Title: U5 small nuclear ribonucleoprotein 200 kDa helicase (SNRNP200), Felis catus

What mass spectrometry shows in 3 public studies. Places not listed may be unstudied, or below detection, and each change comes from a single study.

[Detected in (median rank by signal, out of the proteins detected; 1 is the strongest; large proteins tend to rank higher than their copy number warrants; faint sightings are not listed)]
  renal cortex — no. 670 of 2600 (1 study)
  renal medulla — no. 760 of 2400 (1 study)
  connective tissue — no. 830 of 1800 (1 study)
  oocytes — no. 1500 of 3200 (1 study)